# Bos taurus Ig-like domain-containing protein (A0A3Q1LT19)

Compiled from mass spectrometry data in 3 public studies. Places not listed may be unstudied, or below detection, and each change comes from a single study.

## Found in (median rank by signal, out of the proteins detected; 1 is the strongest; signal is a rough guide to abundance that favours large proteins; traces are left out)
- Brie cheese (microbial community with Bos taurus) [no. 110 of 1400 (1 study)]
- kefir (microbial community with Bos taurus) [no. 110 of 390 (1 study)]
- milk [no. 120 of 400 (1 study)]
- arcuate nucleus [no. 2300 of 4300 (1 study)]

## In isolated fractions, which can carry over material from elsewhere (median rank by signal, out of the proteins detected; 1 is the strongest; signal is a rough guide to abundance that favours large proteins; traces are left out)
- uterine fluid, extracellular vesicles [no. 120 of 2100 (1 study)]